## Effect of a bispecific anti-sclerostin/DKK1 antibody on tibial cortical bone in healthy mice

Male C57BL/6 mice on a normal diet received six weekly injections of vehicle or a rodent bispecific antibody. The antibody neutralises sclerostin and DKK1, secreted Wnt inhibitors made largely by osteocytes that restrain bone formation. Tibial shafts were analysed after the marrow was removed.

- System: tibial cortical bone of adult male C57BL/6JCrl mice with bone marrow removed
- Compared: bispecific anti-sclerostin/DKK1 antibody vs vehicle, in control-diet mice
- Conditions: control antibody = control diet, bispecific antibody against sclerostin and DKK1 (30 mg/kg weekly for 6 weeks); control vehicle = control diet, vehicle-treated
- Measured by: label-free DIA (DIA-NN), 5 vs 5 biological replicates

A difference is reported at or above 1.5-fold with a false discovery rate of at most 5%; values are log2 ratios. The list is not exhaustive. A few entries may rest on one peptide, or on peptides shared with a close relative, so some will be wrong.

Of 8104 proteins compared, 3 were higher and 6 lower in “control antibody” than in “control vehicle”.

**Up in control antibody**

| symbol | description | log2 fold change | consistent replicates | q |
| --- | --- | --- | --- | --- |
| Dkk1 | Dickkopf-related protein 1 | +6.4 | 5/5 | 3e-05 |
| Sost | Sclerostin | +3.4 | 5/5 | 3e-05 |
| Mug2 | Murinoglobulin-2 | +1.5 | 5/5 | 0.04 |

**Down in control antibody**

| gene | description | log2 fold change | consistent replicates | q |
| --- | --- | --- | --- | --- |
| Emp2 | Epithelial membrane protein 2 | -2.1 | 5/5 | 0.04 |
| Ms4a1 | B-lymphocyte antigen CD20 | -1.7 | 4/4 | 0.002 |

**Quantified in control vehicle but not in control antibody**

| gene | protein | replicates detected |
| --- | --- | --- |
| Hspa1a | Heat shock 70 kDa protein 1A | 4/5 |
| Meltf | Melanotransferrin | 4/5 |
| Csnk1g1 | Casein kinase I isoform gamma-1 | 4/5 |
| Micu3 | Calcium uptake protein 3, mitochondrial | 4/5 |

DKK1 and sclerostin, the antibody's own targets, showed very large increases, as did an immunoglobulin kappa variable chain. Antibody binding can stabilise a target protein, so these rises may partly reflect protein held in antibody complexes rather than extra synthesis. Few other proteins changed.